**Cals (Calsyntenin-1), Drosophila melanogaster**

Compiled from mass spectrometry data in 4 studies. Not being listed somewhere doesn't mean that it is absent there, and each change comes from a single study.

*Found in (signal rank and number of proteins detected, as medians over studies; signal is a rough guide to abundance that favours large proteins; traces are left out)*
* prepupa | no. 2200 of 6900 (1 study)
* larva | no. 3200 of 5100 (2 studies, 3000 to 3400)
* head | no. 4200 of 6200 (2 studies, 3500 to 4900)

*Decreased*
* whole third instar Drosophila melanogaster larvae | heterozygous dilp1 mutation vs mtDNA mutator alone | 1.8x (n=4)